Plasmodium falciparum PF3D7_0812100 Proteasome activator complex subunit 4, putative

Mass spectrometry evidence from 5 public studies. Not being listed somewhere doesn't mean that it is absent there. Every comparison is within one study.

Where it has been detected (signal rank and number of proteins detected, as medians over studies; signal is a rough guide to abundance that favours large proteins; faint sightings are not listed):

stage V gametocytes	no. 780 of 2300 (1 study)
asexual blood stage (Plasmodium falciparum with Homo sapiens)	no. 1500 of 5900 (1 study)
cultured cells	no. 1500 of 3800 (2 studies, 1400 to 1600)
gametocytes	no. 2500 of 4300 (1 study)

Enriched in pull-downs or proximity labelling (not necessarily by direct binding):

PfSAMS-GFP-BirA pull-down vs wild-type NF54 control pull-down — streptavidin pull-downs from schizont-stage Plasmodium falciparum NF54 parasites cultured in human erythrocytes — 3.7-fold (n=3)